**F15K9.17 (Eukaryotic aspartyl protease family protein) in Arabidopsis thaliana**

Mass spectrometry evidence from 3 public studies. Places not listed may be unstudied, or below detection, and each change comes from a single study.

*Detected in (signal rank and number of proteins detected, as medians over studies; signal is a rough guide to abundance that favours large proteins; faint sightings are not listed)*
- whole plant	rank 2200 of 10000 (1 study)

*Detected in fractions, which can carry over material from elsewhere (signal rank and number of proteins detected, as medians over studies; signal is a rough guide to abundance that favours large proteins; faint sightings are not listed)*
- leaf apoplast, apoplastic fluid (Arabidopsis thaliana with Albugo candida)	rank 42 of 2000 (1 study)
- leaf apoplast, apoplastic fluid	rank 60 of 1800 (1 study)
- leaf apoplast, apoplastic fluid (Arabidopsis thaliana with Albugo laibachii)	rank 130 of 2000 (1 study)
- seedling-fungus co-culture, culture medium (Arabidopsis thaliana with Trichoderma harzianum)	rank 130 of 560 (1 study)